Proteome of human OVCAR3 high-grade serous ovarian carcinoma cells grown with serum (1 to 298 of 2088)

OVCAR3 is a widely used high-grade serous ovarian carcinoma cell line. In this panel it represents the most epithelial of five phenotypes, which were defined by expression of the transcription factors TCF21 and SLUG. The cells were grown in RPMI 1640 with 10% fetal bovine serum, given fresh complete medium 24 h after seeding, and harvested 48 h later. They serve as the serum-fed reference for a study of how serum starvation, which enriches slow-cycling stem-like cells, reshapes the proteome.

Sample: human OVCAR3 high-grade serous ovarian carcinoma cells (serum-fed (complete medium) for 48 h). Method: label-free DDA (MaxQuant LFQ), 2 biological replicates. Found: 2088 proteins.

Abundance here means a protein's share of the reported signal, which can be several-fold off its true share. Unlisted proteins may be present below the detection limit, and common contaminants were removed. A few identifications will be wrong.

H2BC4/H2BC15/H2BC5/… (Histone H2B type 1-C/E/F/G/I) [P62807]: 4.1%; ACTG1 (Actin, cytoplasmic 2) [P63261]: 3.5%; KRT8 (Keratin, type II cytoskeletal 8) [P05787]: 3.4%; H2AC18/H2AC20 (Histone H2A type 2-A) [Q6FI13]: 2.1%; H4C1 (Histone H4) [P62805]: 1.7%; TUBA1B (Tubulin alpha-1B chain) [P68363]: 1.6%; KRT19 (Keratin, type I cytoskeletal 19) [P08727]: 1.3%; GAPDH (Glyceraldehyde-3-phosphate dehydrogenase) [P04406]: 1.2%; TUBB4B (Tubulin beta-4B chain) [P68371]: 1.2%; KRT18 (Keratin, type I cytoskeletal 18) [P05783]: 1.1%; TMSB10 (Thymosin beta-10) [P63313]: 0.99%; HNRNPA2B1 (Heterogeneous nuclear ribonucleoproteins A2/B1) [P22626]: 0.98%; ANXA2 (Annexin A2) [P07355]: 0.96%; LMNA (Prelamin-A/C) [P02545]: 0.96%; EEF1A1/EEF1A1P5 (Elongation factor 1-alpha 1) [P68104]: 0.9%.
KRT7 (Keratin, type II cytoskeletal 7) [P08729]: 0.81%; PKM (Pyruvate kinase PKM) [P14618]: 0.8%; HSPB1 (Heat shock protein beta-1) [P04792]: 0.77%; NPM1 (Nucleophosmin) [P06748]: 0.73%; HNRNPA1 (Heterogeneous nuclear ribonucleoprotein A1) [P09651]: 0.69%; HSPD1 (60 kDa heat shock protein, mitochondrial) [P10809]: 0.69%; HSPE1 (10 kDa heat shock protein, mitochondrial) [P61604]: 0.68%; TUBB (Tubulin beta chain) [P07437]: 0.62%; ENO1 (Alpha-enolase) [P06733]: 0.61%; PPIA (Peptidyl-prolyl cis-trans isomerase A) [P62937]: 0.57%; RPLP2 (Large ribosomal subunit protein P2) [P05387]: 0.57%; HSPA8 (Heat shock cognate 71 kDa protein) [P11142]: 0.57%; HSP90AA1 (Heat shock protein HSP 90-alpha) [P07900]: 0.56%; HSPA5 (Endoplasmic reticulum chaperone BiP) [P11021]: 0.55%; TMSB4X (Thymosin beta-4) [P62328]: 0.54%.
TPM3 (Tropomyosin alpha-3 chain) [P06753]: 0.52%; S100A10 (Protein S100-A10) [P60903]: 0.51%; RPLP1 (Large ribosomal subunit protein P1) [P05386]: 0.5%; CALM3/CALM2/CALM1 (Calmodulin-3) [P0DP25]: 0.48%; MYL12B/MYL12A/MYL9 (Myosin regulatory light chain 12B) [O14950]: 0.45%; ATP5F1B (ATP synthase F(1) complex subunit beta, mitochondrial) [P06576]: 0.44%; MYL6 (Myosin light polypeptide 6) [P60660]: 0.43%; GSTP1 (Glutathione S-transferase P) [P09211]: 0.43%; SERPINH1 (Serpin H1) [P50454]: 0.43%; CALR (Calreticulin) [P27797]: 0.42%; YBX1 (Y-box-binding protein 1) [P67809]: 0.42%; ANXA1 (Annexin A1) [P04083]: 0.42%; PDIA3 (Protein disulfide-isomerase A3) [P30101]: 0.4%; SOD1 (Superoxide dismutase [Cu-Zn]) [P00441]: 0.39%; EZR (Ezrin) [P15311]: 0.39%.
NME2 (Nucleoside diphosphate kinase B) [P22392]: 0.39%; NCL (Nucleolin) [P19338]: 0.38%; HSP90AB1 (Heat shock protein HSP 90-beta) [P08238]: 0.37%; HSP90B1 (Endoplasmin) [P14625]: 0.36%; CFL1 (Cofilin-1) [P23528]: 0.35%; TPI1 (Triosephosphate isomerase) [P60174]: 0.32%; P4HB (Protein disulfide-isomerase) [P07237]: 0.32%; AHNAK (Neuroblast differentiation-associated protein AHNAK) [Q09666]: 0.31%; MDH2 (Malate dehydrogenase, mitochondrial) [P40926]: 0.28%; SERBP1 (SERPINE1 mRNA-binding protein 1) [Q8NC51]: 0.28%; ACTN4 (Alpha-actinin-4) [O43707]: 0.27%; HSPA1A/HSPA1B (Heat shock 70 kDa protein 1A) [P0DMV8]: 0.27%; RPSA (Small ribosomal subunit protein uS2) [P08865]: 0.26%; HNRNPL (Heterogeneous nuclear ribonucleoprotein L) [P14866]: 0.26%; PPIB (Peptidyl-prolyl cis-trans isomerase B) [P23284]: 0.25%.
ALDOA (Fructose-bisphosphate aldolase A) [P04075]: 0.25%; RPL7 (Large ribosomal subunit protein uL30) [P18124]: 0.25%; TXN (Thioredoxin) [P10599]: 0.25%; YWHAE (14-3-3 protein epsilon) [P62258]: 0.25%; HNRNPA3 (Heterogeneous nuclear ribonucleoprotein A3) [P51991]: 0.24%; SET (Protein SET) [Q01105]: 0.24%; ATP5F1A (ATP synthase F(1) complex subunit alpha, mitochondrial) [P25705]: 0.24%; PPA1 (Inorganic pyrophosphatase) [Q15181]: 0.24%; CRIP2 (Cysteine-rich protein 2) [P52943]: 0.23%; HNRNPD (Heterogeneous nuclear ribonucleoprotein D0) [Q14103]: 0.23%; S100A6 (Protein S100-A6) [P06703]: 0.22%, found in 1 of 2; EIF4A1 (Eukaryotic initiation factor 4A-I) [P60842]: 0.22%; ERH (Enhancer of rudimentary homolog) [P84090]: 0.21%; YWHAZ (14-3-3 protein zeta/delta) [P63104]: 0.21%; FUS (RNA-binding protein FUS) [P35637]: 0.21%.
LMNB1 (Lamin-B1) [P20700]: 0.21%; EEF1B2 (Elongation factor 1-beta) [P24534]: 0.2%; SUMO2 (Small ubiquitin-related modifier 2) [P61956]: 0.2%; HNRNPK (Heterogeneous nuclear ribonucleoprotein K) [P61978]: 0.2%; HNRNPH1 (Heterogeneous nuclear ribonucleoprotein H) [P31943]: 0.2%; EEF1D (Elongation factor 1-delta) [P29692]: 0.19%; PARK7 (Parkinson disease protein 7) [Q99497]: 0.19%; BANF1 (Barrier-to-autointegration factor) [O75531]: 0.19%; PDIA6 (Protein disulfide-isomerase A6) [Q15084]: 0.19%; LDHB (L-lactate dehydrogenase B chain) [P07195]: 0.19%; COX5A (Cytochrome c oxidase subunit 5A, mitochondrial) [P20674]: 0.18%; HNRNPM (Heterogeneous nuclear ribonucleoprotein M) [P52272]: 0.18%; HNRNPC (Heterogeneous nuclear ribonucleoproteins C1/C2) [P07910]: 0.18%; RPL4 (Large ribosomal subunit protein uL4) [P36578]: 0.18%; UCHL1 (Ubiquitin carboxyl-terminal hydrolase isozyme L1) [P09936]: 0.18%.
CA2 (Carbonic anhydrase 2) [P00918]: 0.17%; PRDX1 (Peroxiredoxin-1) [Q06830]: 0.17%; C1QBP (Complement component 1 Q subcomponent-binding protein, mitochondrial) [Q07021]: 0.17%; SFPQ (Splicing factor, proline- and glutamine-rich) [P23246]: 0.17%; HDGF (Hepatoma-derived growth factor) [P51858]: 0.17%; TPM4 (Tropomyosin alpha-4 chain) [P67936]: 0.17%; PTMA (Prothymosin alpha) [P06454]: 0.17%; FLNA (Filamin A) [Q60FE5]: 0.17%; COX6B1 (Cytochrome c oxidase subunit 6B1) [P14854]: 0.17%; RBMX (RNA-binding motif protein, X chromosome) [P38159]: 0.16%; TKT (Transketolase) [P29401]: 0.16%; PRKCSH (Glucosidase 2 subunit beta) [P14314]: 0.16%; NACA (Nascent polypeptide-associated complex subunit alpha, muscle-specific form) [E9PAV3]: 0.16%; TUBA4A (Tubulin alpha-4A chain) [P68366]: 0.16%; VDAC1 (Non-selective voltage-gated ion channel VDAC1) [P21796]: 0.16%.
TUBB2B (Tubulin beta-2B chain) [Q9BVA1]: 0.15%; HSPA9 (Stress-70 protein, mitochondrial) [P38646]: 0.15%; NAP1L1 (Nucleosome assembly protein 1-like 1) [P55209]: 0.15%; H1-4 (Histone H1.4) [P10412]: 0.15%; CD47 (Leukocyte surface antigen CD47) [Q08722]: 0.15%; TUBA1C (Tubulin alpha-1C chain) [Q9BQE3]: 0.15%; EIF5A/EIF5AL1 (Eukaryotic translation initiation factor 5A-1) [P63241]: 0.15%; ENSP00000441751: 0.15%; SRSF2 (Serine/arginine-rich splicing factor 2) [Q01130]: 0.15%; S100A11 (Protein S100-A11) [P31949]: 0.15%; RPS12 (Small ribosomal subunit protein eS12) [P25398]: 0.15%; H1-2 (Histone H1.2) [P16403]: 0.15%, found in 1 of 2; HNRNPF (Heterogeneous nuclear ribonucleoprotein F) [P52597]: 0.15%; PGK1 (Phosphoglycerate kinase 1) [P00558]: 0.15%; CDV3 (Protein CDV3 homolog) [Q9UKY7]: 0.14%.
NONO (Non-POU domain-containing octamer-binding protein) [Q15233]: 0.14%; SRSF1 (Serine/arginine-rich splicing factor 1) [Q07955]: 0.14%; MYH9 (Myosin-9) [P35579]: 0.14%; RPL12 (Large ribosomal subunit protein uL11) [P30050]: 0.14%; PSAP (Prosaposin) [P07602]: 0.14%; YWHAQ (14-3-3 protein theta) [P27348]: 0.14%; ATP5PO (ATP synthase peripheral stalk subunit OSCP, mitochondrial) [P48047]: 0.13%; S100A13 (Protein S100-A13) [Q99584]: 0.13%; SRSF7 (Serine/arginine-rich splicing factor 7) [Q16629]: 0.13%; HSPA6/HSPA7 (Heat shock 70 kDa protein 6) [P17066]: 0.13%; RANBP1 (Ran-specific GTPase-activating protein) [P43487]: 0.13%; RPS8 (Small ribosomal subunit protein eS8) [P62241]: 0.13%, found in 1 of 2; PFN1 (Profilin-1) [P07737]: 0.13%; ABRACL (Costars family protein ABRACL) [Q9P1F3]: 0.13%, found in 1 of 2; PTBP1 (Polypyrimidine tract-binding protein 1) [P26599]: 0.13%.
TPD52L2 (Tumor protein D54) [O43399]: 0.13%; HNRNPU (Heterogeneous nuclear ribonucleoprotein U) [Q00839]: 0.13%; CLTA (Clathrin light chain A) [P09496]: 0.13%; ANXA5 (Annexin A5) [P08758]: 0.12%; JPT1 (Jupiter microtubule associated homolog 1) [Q9UK76]: 0.12%; SLC25A5 (ADP/ATP translocase 2) [P05141]: 0.12%; TIMM50 (Mitochondrial import inner membrane translocase subunit TIM50) [Q3ZCQ8]: 0.12%; CSRP1 (Cysteine and glycine-rich protein 1) [P21291]: 0.12%, found in 1 of 2; PDLIM1 (PDZ and LIM domain protein 1) [O00151]: 0.12%; ARHGDIA (Rho GDP-dissociation inhibitor 1) [P52565]: 0.12%; TAGLN2 (Transgelin-2) [P37802]: 0.12%; RAN (GTP-binding nuclear protein Ran) [P62826]: 0.12%; EEF2 (Elongation factor 2) [P13639]: 0.12%; RPLP0 (Large ribosomal subunit protein uL10) [P05388]: 0.12%; H3C15/H3-4 (Histone H3.2) [Q71DI3]: 0.12%.
EEF1G (Elongation factor 1-gamma) [P26641]: 0.11%; VDAC2 (Non-selective voltage-gated ion channel VDAC2) [P45880]: 0.11%; PTMS (Parathymosin) [P20962]: 0.11%, found in 1 of 2; SFN (14-3-3 protein sigma) [P31947]: 0.11%; TBCA (Tubulin-specific chaperone A) [O75347]: 0.11%; CKB (Creatine kinase B-type) [P12277]: 0.11%; ERP29 (Endoplasmic reticulum resident protein 29) [P30040]: 0.11%; TUFM (Elongation factor Tu, mitochondrial) [P49411]: 0.11%; CYCS (Cytochrome c) [P99999]: 0.11%; ATP5F1D (ATP synthase F(1) complex subunit delta, mitochondrial) [P30049]: 0.11%; RPL3 (Large ribosomal subunit protein uL3) [P39023]: 0.11%; PHB2 (Prohibitin-2) [Q99623]: 0.11%; YWHAB (14-3-3 protein beta/alpha) [P31946]: 0.11%; CANX (Calnexin) [P27824]: 0.11%; HMGN2 (Non-histone chromosomal protein HMG-17) [P05204]: 0.11%, found in 1 of 2.
SRSF3 (Serine/arginine-rich splicing factor 3) [P84103]: 0.11%; RACK1 (Small ribosomal subunit protein RACK1) [P63244]: 0.11%; HMGB1/HMGB1P1 (High mobility group protein B1) [P09429]: 0.1%; HNRNPH3 (Heterogeneous nuclear ribonucleoprotein H3) [P31942]: 0.1%; PDIA4 (Protein disulfide-isomerase A4) [P13667]: 0.1%; RCN1 (Reticulocalbin-1) [Q15293]: 0.1%; MIF (Macrophage migration inhibitory factor) [P14174]: 0.1%; PHB1 (Prohibitin 1) [P35232]: 0.1%; ATP5PF (ATP synthase peripheral stalk subunit F6, mitochondrial) [P18859]: 0.1%; SUPT5H (Transcription elongation factor SPT5) [O00267]: 0.1%; RPL31 (Large ribosomal subunit protein eL31) [P62899]: 0.1%; HINT1 (Adenosine 5'-monophosphoramidase HINT1) [P49773]: 0.1%; DBI (Acyl-CoA-binding protein) [P07108]: 0.1%; RPL22 (Large ribosomal subunit protein eL22) [P35268]: 0.1%; UQCRH (Cytochrome b-c1 complex subunit 6, mitochondrial) [P07919]: 0.1%.
PRDX6 (Peroxiredoxin-6) [P30041]: 0.1%; FASN (Fatty acid synthase) [P49327]: 0.1%; SRP9 (Signal recognition particle 9 kDa protein) [P49458]: 0.099%; PGAM1 (Phosphoglycerate mutase 1) [P18669]: 0.099%; SUB1 (Activated RNA polymerase II transcriptional coactivator p15) [P53999]: 0.099%; LGALS1 (Galectin-1) [P09382]: 0.098%; RPS16 (Small ribosomal subunit protein uS9) [P62249]: 0.098%; HNRNPAB (Heterogeneous nuclear ribonucleoprotein A/B) [Q99729]: 0.097%; FUBP1 (Far upstream element-binding protein 1) [Q96AE4]: 0.097%; RPS29 (Small ribosomal subunit protein uS14) [P62273]: 0.097%; RPS28 (Small ribosomal subunit protein eS28) [P62857]: 0.096%; CAPRIN1 (Caprin-1) [Q14444]: 0.096%; DBN1 (Drebrin) [Q16643]: 0.096%; RPL13 (Large ribosomal subunit protein eL13) [P26373]: 0.095%; RPS18 (Small ribosomal subunit protein uS13) [P62269]: 0.095%.
RPL11 (Large ribosomal subunit protein uL5) [P62913]: 0.095%; UBQLN4 (Ubiquilin-4) [Q9NRR5]: 0.094%; SRSF6 (Serine/arginine-rich splicing factor 6) [Q13247]: 0.094%; RPL18 (Large ribosomal subunit protein eL18) [Q07020]: 0.093%, found in 1 of 2; RPL10 (Large ribosomal subunit protein uL16) [P27635]: 0.093%; SLC3A2 (Amino acid transporter heavy chain SLC3A2) [P08195]: 0.092%; GANAB (Neutral alpha-glucosidase AB) [Q14697]: 0.091%; RPS19 (Small ribosomal subunit protein eS19) [P39019]: 0.091%; RPS14 (Small ribosomal subunit protein uS11) [P62263]: 0.09%; PABPC1 (Polyadenylate-binding protein 1) [P11940]: 0.09%; ECH1 (Delta(3,5)-Delta(2,4)-dienoyl-CoA isomerase, mitochondrial) [Q13011]: 0.09%; CBX3 (Chromobox protein homolog 3) [Q13185]: 0.089%; ANP32A (Acidic leucine-rich nuclear phosphoprotein 32 family member A) [P39687]: 0.089%; LDHA (L-lactate dehydrogenase A chain) [P00338]: 0.089%; DDX5 (Probable ATP-dependent RNA helicase DDX5) [P17844]: 0.088%.
HNRNPDL (Heterogeneous nuclear ribonucleoprotein D-like) [O14979]: 0.088%; H2AZ2/H2AZ1 (Histone H2A.V) [Q71UI9]: 0.088%; RPS27A/UBC (Ubiquitin-ribosomal protein eS31 fusion protein) [P62979]: 0.087%; CRIP1 (Cysteine-rich protein 1) [P50238]: 0.087%; MAPRE1 (Microtubule-associated protein RP/EB family member 1) [Q15691]: 0.087%; NEDD8 (Ubiquitin-like protein NEDD8) [Q15843]: 0.086%; VCP (Transitional endoplasmic reticulum ATPase) [P55072]: 0.086%; SLC25A3 (Solute carrier family 25 member 3) [Q00325]: 0.085%; EWSR1 (RNA-binding protein EWS) [Q01844]: 0.085%; RPL13A (Large ribosomal subunit protein uL13) [P40429]: 0.085%, found in 1 of 2; RPS3 (Small ribosomal subunit protein uS3) [P23396]: 0.084%; DSP (Desmoplakin) [P15924]: 0.084%; RPL27 (Large ribosomal subunit protein eL27) [P61353]: 0.084%; CNBP (CCHC-type zinc finger nucleic acid binding protein) [P62633]: 0.084%; ALYREF (THO complex subunit 4) [Q86V81]: 0.084%.
H2BC3/H2BC21/H2BC17/… (Histone H2B type 1-B) [P33778]: 0.083%; RPL32 (Large ribosomal subunit protein eL32) [P62910]: 0.082%; RPL5 (Large ribosomal subunit protein uL18) [P46777]: 0.082%; TRIM28 (Transcription intermediary factor 1-beta) [Q13263]: 0.082%; ELAVL1 (ELAV-like protein 1) [Q15717]: 0.082%; MATR3 (Matrin-3) [P43243]: 0.081%; CLNS1A (Methylosome subunit pICln) [P54105]: 0.08%; CNN3 (Calponin-3) [Q15417]: 0.08%; RPL39/RPL39P5 (Large ribosomal subunit protein eL39) [P62891]: 0.08%; SCP2 (Sterol carrier protein 2) [P22307]: 0.08%; RPS10 (Small ribosomal subunit protein eS10) [P46783]: 0.079%; RPS3A (Small ribosomal subunit protein eS1) [P61247]: 0.079%; PLD3 (5'-3' exonuclease PLD3) [Q8IV08]: 0.077%; RPL29 (Large ribosomal subunit protein eL29) [P47914]: 0.077%; PCBP1 (Poly(rC)-binding protein 1) [Q15365]: 0.076%.
RPS2 (Small ribosomal subunit protein uS5) [P15880]: 0.076%; G3BP1 (Ras GTPase-activating protein-binding protein 1) [Q13283]: 0.075%; CLTC (Clathrin heavy chain 1) [Q00610]: 0.075%; STMN1 (Stathmin) [P16949]: 0.075%; RPL15 (Large ribosomal subunit protein eL15) [P61313]: 0.073%, found in 1 of 2; SSBP1 (Single-stranded DNA-binding protein, mitochondrial) [Q04837]: 0.073%; RPL8 (Large ribosomal subunit protein uL2) [P62917]: 0.073%; CCT8 (T-complex protein 1 subunit theta) [P50990]: 0.073%; RPS4X (Small ribosomal subunit protein eS4, X isoform) [P62701]: 0.072%; GNB1 (Guanine nucleotide-binding protein G(I)/G(S)/G(T) subunit beta-1) [P62873]: 0.072%; STIP1 (Stress-induced-phosphoprotein 1) [P31948]: 0.071%; CCT3 (T-complex protein 1 subunit gamma) [P49368]: 0.07%; SPTAN1 (Spectrin alpha chain, non-erythrocytic 1) [Q13813]: 0.07%; NIPSNAP1 (Protein NipSnap homolog 1) [Q9BPW8]: 0.07%; ST13/ST13P5/ST13P4 (Hsc70-interacting protein) [P50502]: 0.069%.
TFG (Protein TFG) [Q92734]: 0.069%; HMGB3 (High mobility group protein B3) [O15347]: 0.069%; HNRNPA0 (Heterogeneous nuclear ribonucleoprotein A0) [Q13151]: 0.069%; MCFD2 (Multiple coagulation factor deficiency protein 2) [Q8NI22]: 0.068%, found in 1 of 2; RPL36 (Large ribosomal subunit protein eL36) [Q9Y3U8]: 0.068%; EIF2S3/EIF2S3B (Eukaryotic translation initiation factor 2 subunit 3) [P41091]: 0.068%; PDCD5 (Programmed cell death protein 5) [O14737]: 0.068%; SLC25A10 (Mitochondrial dicarboxylate carrier) [Q9UBX3]: 0.067%; TPM1 (Tropomyosin alpha-1 chain) [P09493]: 0.067%; HMGB2 (High mobility group protein B2) [P26583]: 0.067%; SYNCRIP (Heterogeneous nuclear ribonucleoprotein Q) [O60506]: 0.067%; RPS25 (Small ribosomal subunit protein eS25) [P62851]: 0.066%; XRCC5 (X-ray repair cross-complementing protein 5) [P13010]: 0.066%; CALU (Calumenin) [O43852]: 0.066%; LASP1 (LIM and SH3 domain protein 1) [Q14847]: 0.066%.
ALDH1A1 (Aldehyde dehydrogenase 1A1) [P00352]: 0.066%, found in 1 of 2; HMGN1 (Non-histone chromosomal protein HMG-14) [P05114]: 0.065%, found in 1 of 2; PTGES3 (Prostaglandin E synthase 3) [Q15185]: 0.065%; RPL30 (Large ribosomal subunit protein eL30) [P62888]: 0.065%; IMMT (MICOS complex subunit MIC60) [Q16891]: 0.065%; DNAJC11 (DnaJ homolog subfamily C member 11) [Q9NVH1]: 0.065%; CRYAB (Alpha-crystallin B chain) [P02511]: 0.064%; GLUD1/GLUD2 (Glutamate dehydrogenase 1, mitochondrial) [P00367]: 0.064%; CBX1 (Chromobox protein homolog 1) [P83916]: 0.064%; PLEC (Plectin) [Q15149]: 0.063%; UQCRB (Cytochrome b-c1 complex subunit 7) [P14927]: 0.063%; EPCAM (Epithelial cell adhesion molecule) [P16422]: 0.063%; RPL6 (Large ribosomal subunit protein eL6) [Q02878]: 0.063%, found in 1 of 2; TMPO (Lamina-associated polypeptide 2, isoform alpha) [P42166]: 0.063%; ASS1 (Argininosuccinate synthase) [P00966]: 0.062%.
TAF15 (TATA-binding protein-associated factor 2N) [Q92804]: 0.062%, found in 1 of 2; PRDX3 (Thioredoxin-dependent peroxide reductase, mitochondrial) [P30048]: 0.062%; RPS21 (Small ribosomal subunit protein eS21) [P63220]: 0.062%; GLO1 (Lactoylglutathione lyase) [Q04760]: 0.061%, found in 1 of 2; NASP (Nuclear autoantigenic sperm protein) [P49321]: 0.061%; RPS20 (Small ribosomal subunit protein uS10) [P60866]: 0.061%; ACTN1 (Alpha-actinin-1) [P12814]: 0.061%; HSD17B10 (3-hydroxyacyl-CoA dehydrogenase type-2) [Q99714]: 0.061%; UBAP2L (Ubiquitin-associated protein 2-like) [Q14157]: 0.06%; MTPN (Myotrophin) [P58546]: 0.06%; DHX9 (ATP-dependent RNA helicase A) [Q08211]: 0.06%; RPL14 (Large ribosomal subunit protein eL14) [P50914]: 0.06%, found in 1 of 2; PRDX5 (Peroxiredoxin-5, mitochondrial) [P30044]: 0.06%.

Histones, cytoplasmic actin and tubulins lead the list, together with the simple-epithelium keratins KRT8, KRT19, KRT18 and KRT7, which fits the epithelial character of this line. Glycolytic enzymes (GAPDH, PKM, ENO1) and major chaperones (HSPD1, HSPA8, HSP90AA1, HSPA5) are also among the most abundant proteins. Values are each protein's share of the summed intensity in the sample, not absolute amounts.